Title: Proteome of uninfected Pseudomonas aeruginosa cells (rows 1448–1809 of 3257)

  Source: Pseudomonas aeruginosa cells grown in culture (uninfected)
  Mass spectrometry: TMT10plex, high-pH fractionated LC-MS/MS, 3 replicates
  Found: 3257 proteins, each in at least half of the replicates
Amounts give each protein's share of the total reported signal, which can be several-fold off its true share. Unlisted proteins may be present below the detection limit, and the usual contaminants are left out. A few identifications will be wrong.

rank	gene name	protein	amount (ppm)
1448	kynA	Tryptophan 2,3-dioxygenase	47
1449	pstA	Phosphate transport system permease protein PstA	47
1450	napA	Periplasmic nitrate reductase	47
1451	rnhB	Ribonuclease HII	47
1452	PA3268	Probable TonB-dependent receptor	47
1453	pntAA	Putative NAD(P) transhydrogenase, subunit alpha part 1	47
1454	PA2119	Alcohol dehydrogenase (Zn-dependent)	47
1455	fleN	Antiactivator FleN	47
1456	desT	DesT	47
1457	PA4606	Carbon starvation protein A	47
1458	sspA	Stringent starvation protein A	47
1459	oprB	Porin B	47
1460	pilY2	Type 4 fimbrial biogenesis protein PilY2	47
1461	PA4373	DUF1513 domain-containing protein	46
1462	moeB	Molybdopterin biosynthesis MoeB protein	46
1463	rlmG	Ribosomal RNA large subunit methyltransferase G	46
1464	PA4582	PHB domain-containing protein	46
1465	PA0926	Zf-3CxxC domain-containing protein	46
1466	PA5330	DUF4124 domain-containing protein	46
1467	narX	Sensor protein	46
1468	waaP	Lipopolysaccharide core heptose(I) kinase WaaP	46
1469	nalD	NalD	46
1470	hutC	Histidine utilization repressor	46
1471	PA4320	DUF4129 domain-containing protein	46
1472	sbp	Sulfate-binding protein	46
1473	PA4785	Probable acyl-CoA thiolase	46
1474	PA4583	3'-phosphate/5'-hydroxy nucleic acid ligase	46
1475	ackA	Acetate kinase	45
1476	PA5003	GNAT family N-acetyltransferase	45
1477	PA3483	DUF4349 domain-containing protein	45
1478	pstS	Phosphate-binding protein PstS	45
1479	PA1521	Guanine deaminase	45
1480	hldD	ADP-L-glycero-D-manno-heptose-6-epimerase	45
1481	glk	Glucokinase	45
1482	PA2798	Probable two-component response regulator	45
1483	mtnB	Methylthioribulose-1-phosphate dehydratase	45
1484	pdxY	Pyridoxal kinase PdxY	45
1485	PA5455	Glycosyltransferase	45
1486	PA5508	Probable glutamine synthetase	45
1487	PA1602	Probable oxidoreductase	44
1488	msrA	Peptide methionine sulfoxide reductase MsrA	44
1489	PA2402	Probable non-ribosomal peptide synthetase	44
1490	flgH	Flagellar L-ring protein	44
1491	PA3255	HAD-IB family hydrolase	44
1492	tsi7	Immune protein Tsi7	44
1493	rhdA	Thiosulfate sulfurtransferase	44
1494	PA5364	Probable two-component response regulator	44
1495	PA4793	DUF4136 domain-containing protein	44
1496	PA3733	Formyl-CoA transferase	44
1497	PA3858	Probable amino acid-binding protein	44
1498	PA4699	TPR_REGION domain-containing protein	44
1499	nuoH	NADH-quinone oxidoreductase subunit H	43
1500	PA1807	Probable ATP-binding component of ABC transporter	43
1501	PA1103	Probable flagellar assembly protein	43
1502	PA3310	Phosphoethanolamine--lipid A transferase	43
1503	PA5309	Probable oxidoreductase	43
1504	rlmJ	Ribosomal RNA large subunit methyltransferase J	43
1505	PA0664	Polymer-forming cytoskeletal protein	43
1506	tssA1	Type VI secretion system component TssA1	43
1507	PA1741	GST N-terminal domain-containing protein	43
1508	PA3730	DUF1449 family protein	43
1509	ladS	Histidine kinase	43
1510	yfiB	Outer-membrane lipoprotein YfiB	43
1511	selA	L-seryl-tRNA(Sec) selenium transferase	43
1512	PA3920	Probable metal transporting P-type ATPase	42
1513	ppnP	Pyrimidine/purine nucleoside phosphorylase	42
1514	pvdA	L-ornithine N(5)-monooxygenase	42
1515	PA0805	DUF1508 domain-containing protein	42
1516	PA4843	Probable two-component response regulator	42
1517	PA1810	Probable binding protein component of ABC transporter	42
1518	exoT	Exoenzyme T	42
1519	PA3038	Probable porin	42
1520	waaC	Lipopolysaccharide heptosyltransferase 1	42
1521	PA3084	DUF2797 domain-containing protein	42
1522	nth	Endonuclease III	42
1523	truA	tRNA pseudouridine synthase A	42
1524	PA5494	DUF2782 domain-containing protein	42
1525	PA1760	Probable transcriptional regulator	42
1526	alkT	Rubredoxin-NAD(+) reductase	42
1527	PA1830	SCP2 domain-containing protein	42
1528	PA5376	Probable ATP-binding component of ABC transporter	42
1529	PA5221	Probable FAD-dependent monooxygenase	42
1530	lldP	L-lactate permease	42
1531	PA0955	Lipoprotein	42
1532	PA0356	HDOD domain-containing protein	41
1533	PA4434	Probable oxidoreductase	41
1534	htpX	Protease HtpX	41
1535	PA3106	Uncharacterized oxidoreductase PA3106	41
1536	PA3696	TIGR00266 family protein	41
1537	gntR	HTH-type transcriptional regulator GntR	41
1538	pqsL	Probable FAD-dependent monooxygenase	41
1539	dusA	tRNA-dihydrouridine(20/20a) synthase	41
1540	PA4604	CobW C-terminal domain-containing protein	41
1541	PA0578	Glutamyl-tRNA amidotransferase	41
1542	ccpA	Cytochrome c551 peroxidase	41
1543	PA3727	PLDc_2 domain-containing protein	41
1544	dgcP	Diguanylate cyclase DgcP	41
1545	PA0309	DUF2059 domain-containing protein	41
1546	PA5208	TIGR00153 family protein	41
1547	cobT	Nicotinate-nucleotide--dimethylbenzimidazole phosphoribosyltransferase	41
1548	PA0164	Probable gamma-glutamyltranspeptidase	41
1549	PA4154	SH3b domain-containing protein	40
1550	cysW	Sulfate transport protein CysW	40
1551	mifS	Histidine kinase	40
1552	bdhA	3-hydroxybutyrate dehydrogenase	40
1553	PA2986	Lipoprotein-releasing system permease protein	40
1554	PA4853	Putative Fis-like DNA-binding protein	40
1555	tolR	Tol-Pal system protein TolR	40
1556	PA5412	Ferredoxin	40
1557	tesB	Acyl-CoA thioesterase II	40
1558	thiO	Glycine oxidase	40
1559	nmoA	Nitronate monooxygenase	40
1560	gph1	Phosphoglycolate phosphatase 1	40
1561	PA1076	Acetyl-CoA carboxylase alpha subunit	40
1562	liuC	Putative 3-methylglutaconyl-CoA hydratase	40
1563	eagT6	Effector EagT6	39
1564	amgS	Histidine kinase	39
1565	PA3827	LPS export ABC transporter permease LptG	39
1566	PA2725	Probable chaperone	39
1567	ambB	AMB antimetabolite synthetase AmbB	39
1568	pvdL	PvdL	39
1569	PA2371	Probable ClpA/B-type protease	39
1570	PA2072	Bifunctional diguanylate cyclase/phosphodiesterase	39
1571	pstC	Membrane protein component of ABC phosphate transporter	39
1572	L7SZ42	PHIKZ260.1	39
1573	hscB	Co-chaperone protein HscB homolog	39
1574	PA3284	Low-complexity protein	39
1575	PA3628	S-formylglutathione hydrolase	39
1576	dusC	tRNA-dihydrouridine(16) synthase	39
1577	liuE	3-hydroxy-3-isohexenylglutaryl-CoA/hydroxy-methylglutaryl-CoA lyase	39
1578	PA3838	Probable ATP-binding component of ABC transporter	39
1579	PA3789	PepSY domain-containing protein	39
1580	PA4286	BPL/LPL catalytic domain-containing protein	39
1581	PA0558	Methyltransf_11 domain-containing protein	39
1582	PA0563	DUF805 domain-containing protein	38
1583	iscR	IscR	38
1584	PA0446	CoA transferase	38
1585	moaE	Molybdopterin synthase catalytic subunit	38
1586	PA3924	Probable medium-chain acyl-CoA ligase	38
1587	PA5082	Probable binding protein component of ABC transporter	38
1588	vgrG1b	Type VI secretion system spike protein VgrG1b	38
1589	dnr	Transcriptional regulator Dnr	38
1590	PA2857	Probable ATP-binding component of ABC transporter	38
1591	flgK	Flagellar hook-associated protein 1	38
1592	PA1504	Probable transcriptional regulator	38
1593	PA5120	Lysozyme	38
1594	PA2448	Amidohydro_3 domain-containing protein	38
1595	PA3340	Pilus assembly protein FimV	38
1596	pchA	Salicylate biosynthesis isochorismate synthase	38
1597	rlmH	Ribosomal RNA large subunit methyltransferase H	38
1598	kup	Probable potassium transport system protein Kup	38
1599	PA5020	Probable acyl-CoA dehydrogenase	38
1600	morA	Motility regulator	38
1601	PA0735	DUF4824 family protein	38
1602	motA	Chemotaxis protein MotA	38
1603	ampDh2	N-acetylmuramoyl-L-alanine amidase	38
1604	aroE	Shikimate dehydrogenase (NADP(+))	37
1605	PA1334	Probable oxidoreductase	37
1606	pilV	Type 4 fimbrial biogenesis protein PilV	37
1607	pbpG	D-alanyl-D-alanine endopeptidase	37
1608	leuD	3-isopropylmalate dehydratase small subunit	37
1609	PA3415	Dihydrolipoamide acetyltransferase component of pyruvate dehydrogenase complex	37
1610	PA3756	YkuD domain-containing protein	37
1611	cysQ	3'(2'),5'-bisphosphate nucleotidase CysQ	37
1612	pqsB	2-heptyl-4(1H)-quinolone synthase subunit PqsB	37
1613	PA1550	FixH family protein	37
1614	PA1288	Probable outer membrane protein	37
1615	trpG	Anthranilate synthase component 2	37
1616	PA5530	Probable MFS dicarboxylate transporter	37
1617	PA2504	DUF2185 domain-containing protein	37
1618	mtnC	Enolase-phosphatase E1	37
1619	PA0832	Lactamase_B domain-containing protein	37
1620	PA2990	Probable phosphodiesterase	37
1621	fliA	RNA polymerase sigma factor FliA	37
1622	hisI	Phosphoribosyl-AMP cyclohydrolase	37
1623	gacA	Response regulator GacA	37
1624	Q8SD73	PHIKZ089	37
1625	braE	High-affinity branched-chain amino acid transport system permease protein BraE	37
1626	PA4131	Probable iron-sulfur protein	36
1627	PA0495	AHS1 domain-containing protein	36
1628	PA0747	Probable aldehyde dehydrogenase	36
1629	PA1222	Membrane-bound lytic murein transglycosylase A	36
1630	PA3761	N-Acetyl-D-Glucosamine phosphotransferase system transporter	36
1631	vgrG1c	Type VI secretion system spike protein VgrG1c	36
1632	tse3	Peptidoglycan muramidase Tse3	36
1633	PA3690	Probable metal-transporting P-type ATPase	36
1634	rppH	RNA pyrophosphohydrolase	36
1635	PA4778	Uncharacterized HTH-type transcriptional regulator PA4778	36
1636	fadH1	2,4-dienoyl-CoA reductase FadH1	36
1637	PA2731	Restriction endonuclease	36
1638	nnrD	Bifunctional NAD(P)H-hydrate repair enzyme	36
1639	PA2530	PmbA_TldD_C domain-containing protein	36
1640	fdxA	Ferredoxin 1	36
1641	recF	DNA replication and repair protein RecF	36
1642	nirF	Protein NirF	36
1643	fliM	Flagellar motor switch protein FliM	36
1644	PA3931	Methionine ABC transporter substrate-binding protein	36
1645	PA2264	Gluconate 2-dehydrogenase gamma chain	35
1646	PA0534	DAO domain-containing protein	35
1647	PA2379	Probable oxidoreductase	35
1648	PA3925	Probable acyl-CoA thiolase	35
1649	PA2730	HrgA protein	35
1650	PA1244	QslA_E domain-containing protein	35
1651	osmC	Osmotically inducible protein OsmC	35
1652	PA0285	EAL domain-containing protein	35
1653	prmA	Ribosomal protein L11 methyltransferase	35
1654	PA5198	Murein tetrapeptide carboxypeptidase	35
1655	PA1530	PEGA domain-containing protein	35
1656	PA2450	DUF3828 domain-containing protein	35
1657	PA2321	Gluconokinase	35
1658	queE	7-carboxy-7-deazaguanine synthase	35
1659	PA4399	Corrinoid adenosyltransferase	35
1660	acsA2	Acetyl-coenzyme A synthetase 2	35
1661	pslC	dTDP-Rha:alpha-D-Gal-diphosphoundecaprenol alpha-1,3-rhamnosyltransferase	35
1662	PA5346	HDOD domain-containing protein	35
1663	PA3895	Probable transcriptional regulator	35
1664	ftsB	Cell division protein FtsB	35
1665	PA3685	tRNA threonylcarbamoyladenosine biosynthesis protein TsaB	35
1666	PA5378	OpuAC domain-containing protein	35
1667	PA5509	N-formylglutamate amidohydrolase	35
1668	fliS	Flagellar secretion chaperone FliSB	35
1669	PA3213	MlaD domain-containing protein	34
1670	PA3753	Uncharacterized protein PA3753	34
1671	gdhA	Glutamate dehydrogenase	34
1672	aspP	ADP-ribose pyrophosphatase	34
1673	gcvT2	Aminomethyltransferase	34
1674	srkA	Stress response kinase A	34
1675	PA2410	Metal ABC transporter substrate-binding protein	34
1676	PA4374	Probable Resistance-Nodulation-Cell Division (RND) efflux membrane fusion protein	34
1677	prpD	2-methylcitrate dehydratase	34
1678	ispF	2-C-methyl-D-erythritol 2,4-cyclodiphosphate synthase	34
1679	xseA	Exodeoxyribonuclease 7 large subunit	34
1680	PA0370	Ribosomal RNA small subunit methyltransferase D	34
1681	PA3998	UPF0250 protein PA3998	34
1682	PA0328	Autotransporter domain-containing protein	34
1683	PA2631	Probable acetyl transferase	34
1684	priA	Primosomal protein N'	34
1685	PA1591	DUF599 domain-containing protein	34
1686	PA0653	Redox protein	34
1687	gcvH2	Glycine cleavage system H protein 2	34
1688	PA0360	Sel1 repeat family protein	33
1689	blc	Outer membrane lipoprotein Blc	33
1690	PA1872	EcsC family protein	33
1691	Q8SD23	PHIKZ139	33
1692	PA3054	Peptidase_M14 domain-containing protein	33
1693	PA0769	DUF4845 domain-containing protein	33
1694	PA3271	Histidine kinase	33
1695	PA0065	5'-nucleotidase	33
1696	PA5459	Methyltransf_11 domain-containing protein	33
1697	mexI	Probable Resistance-Nodulation-Cell Division (RND) efflux transporter	33
1698	PA4492	DUF2135 domain-containing protein	33
1699	PA3697	Flavohemoglobin expression-modulating QEGLA motif protein	33
1700	tsi4	Immune protein Tsi4	33
1701	wspE	Histidine kinase	33
1702	PA3886	TIGR01459 family HAD-type hydrolase	33
1703	PA0622	Probable bacteriophage protein	33
1704	PA4233	Probable major facilitator superfamily (MFS) transporter	33
1705	PA0178	Histidine kinase	33
1706	PA5518	Probable potassium efflux transporter	33
1707	PA0046	DUF4810 domain-containing protein	32
1708	lpxB	Lipid-A-disaccharide synthase	32
1709	PA3450	Alkyl hydroperoxide reductase C	32
1710	estX	EstX	32
1711	PA3079	SSD domain-containing protein	32
1712	senC	SenC	32
1713	PA4769	Probable transcriptional regulator	32
1714	PA1790	tRNA-(Ms[2]io[6]A)-hydroxylase	32
1715	nuoA2	NADH-quinone oxidoreductase subunit A 2	32
1716	mtnD	Acireductone dioxygenase	32
1717	gbuA	Guanidinobutyrase	32
1718	PA3623	Lipoprotein NlpD/LppB homolog	32
1719	PA0799	Probable helicase	32
1720	ldh	Leucine dehydrogenase	32
1721	PA5109	DUF924 domain-containing protein	32
1722	PA0547	Probable transcriptional regulator	31
1723	hcnB	Hydrogen cyanide synthase subunit HcnB	31
1724	PA4612	ANK_REP_REGION domain-containing protein	31
1725	rsgA	Small ribosomal subunit biogenesis GTPase RsgA	31
1726	PA0128	Alkylphosphonate utilization protein	31
1727	PA4496	Probable binding protein component of ABC transporter	31
1728	PA1749	N-acetyltransferase domain-containing protein	31
1729	pxpA1	5-oxoprolinase subunit A 1	31
1730	secE	Protein translocase subunit SecE	31
1731	fruK	Phosphofructokinase	31
1732	flgI	Flagellar P-ring protein	31
1733	rrmA	rRNA methyltransferase	31
1734	bkdA2	2-oxoisovalerate dehydrogenase subunit beta	31
1735	glnD	Bifunctional uridylyltransferase/uridylyl-removing enzyme	31
1736	PA1033	Probable glutathione S-transferase	31
1737	PA2184	Ferritin-like domain-containing protein	31
1738	murB	UDP-N-acetylenolpyruvoylglucosamine reductase	31
1739	PA5187	Probable acyl-CoA dehydrogenase	31
1740	Q8SCR2	PHIKZ250	31
1741	Q8SDE7	PHIKZ015	31
1742	algH	UPF0301 protein AlgH	31
1743	PA5528	Tim44 domain-containing protein	31
1744	Q8SDD3	PHIKZ029	31
1745	PA0919	VirJ domain-containing protein	31
1746	hutF	Formimidoylglutamate deiminase	31
1747	PA3234	Probable sodium:solute symporter	31
1748	PA5027	Universal stress protein	30
1749	PA4290	Probable chemotaxis transducer	30
1750	purN	Phosphoribosylglycinamide formyltransferase	30
1751	mutM	Formamidopyrimidine-DNA glycosylase	30
1752	PA3239	ABC transporter	30
1753	PA0171	HATPase_c domain-containing protein	30
1754	PA1965	MliC domain-containing protein	30
1755	epd	D-erythrose 4-phosphate dehydrogenase	30
1756	PA5506	HTH rpiR-type domain-containing protein	30
1757	PA4340	YceI domain-containing protein	30
1758	PA0134	Guanine deaminase	30
1759	pxpA2	5-oxoprolinase subunit A 2	30
1760	PA3741	HotDog ACOT-type domain-containing protein	30
1761	ftsQ	Cell division protein FtsQ	30
1762	PA2567	Cyclic di-GMP phosphodiesterase PA2567	30
1763	PA2902	PBPb domain-containing protein	30
1764	PA3204	Probable two-component response regulator	30
1765	cbrA	Histidine kinase	30
1766	PA2993	FAD:protein FMN transferase	30
1767	PA0583	2-amino-4-hydroxy-6-hydroxymethyldihydropteridine pyrophosphokinase	30
1768	PA1624	Uncharacterized protein PA1624	30
1769	desA	Delta-9 fatty acid desaturase, DesA	30
1770	cmpX	Small-conductance mechanosensitive channel	29
1771	PA3631	Inner membrane protein	29
1772	PA4886	Sensor protein	29
1773	PA1271	Probable tonB-dependent receptor	29
1774	PA1157	Probable two-component response regulator	29
1775	PA1036	DUF3646 domain-containing protein	29
1776	PA4880	Bacterioferritin	29
1777	PA4079	Probable dehydrogenase	29
1778	PA0080	Type VI secretion system lipoprotein TssJ	29
1779	PA5234	Probable oxidoreductase	29
1780	PA5075	Probable permease of ABC transporter	29
1781	motB	Chemotaxis protein MotB	29
1782	pilC	Type IV pilus assembly protein PilC	29
1783	nadD	Probable nicotinate-nucleotide adenylyltransferase	29
1784	PA2110	AHS2 domain-containing protein	29
1785	PA5047	Peptidase_M48 domain-containing protein	29
1786	PA3469	RibD_C domain-containing protein	29
1787	PA4318	RDD domain-containing protein	29
1788	narK2	Nitrate/nitrite transporter	29
1789	cobN	Aerobic cobaltochelatase subunit CobN	29
1790	PA1170	TerC family protein	29
1791	popD	Translocator outer membrane protein PopD	28
1792	PA0667	LysM domain-containing protein	28
1793	PA4180	Probable acetolactate synthase large subunit	28
1794	aph	Aminoglycoside 3'-phosphotransferase	28
1795	PA1164	ThiF domain-containing protein	28
1796	PA3866	Pyocin protein	28
1797	trmL	tRNA (cytidine(34)-2'-O)-methyltransferase	28
1798	cobL	Precorrin-6Y C(5,15)-methyltransferase [decarboxylating]	28
1799	prmC	Release factor glutamine methyltransferase	28
1800	PA4035	FecR domain-containing protein	28
1801	arnA	Bifunctional polymyxin resistance protein ArnA	28
1802	PA1308	DUF2937 family protein	28
1803	ubiC	Probable chorismate pyruvate-lyase	28
1804	dut	Deoxyuridine 5'-triphosphate nucleotidohydrolase	28
1805	PA3075	Protein BatD	28
1806	pqsH	2-heptyl-3-hydroxy-4(1H)-quinolone synthase	28
1807	metR	HTH-type transcriptional regulator MetR	28
1808	PA2728	AAA_12 domain-containing protein	28
1809	PA1688	Str_synth domain-containing protein	28